SDC2, Syndecan, Sus scrofa [F1S0L5]

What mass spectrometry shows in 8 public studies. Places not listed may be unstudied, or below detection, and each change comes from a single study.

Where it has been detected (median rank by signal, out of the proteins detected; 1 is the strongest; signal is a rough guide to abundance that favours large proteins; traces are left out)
* sperm  rank 1100 of 1800 (1 study)
* pancreas  rank 2300 of 6900 (1 study)
* granulosa cells  rank 1900 of 3100 (1 study)
* lung  rank 3200 of 6100 (1 study)
* lung  rank 2900 of 4600 (1 study)
* liver  rank 3400 of 5600 (1 study)
* anterior pituitary cells  rank 3600 of 6400 (1 study)

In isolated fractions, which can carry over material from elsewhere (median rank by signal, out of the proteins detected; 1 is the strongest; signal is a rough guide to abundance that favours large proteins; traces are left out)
* seminal plasma, extracellular vesicles  rank 440 of 1700 (1 study)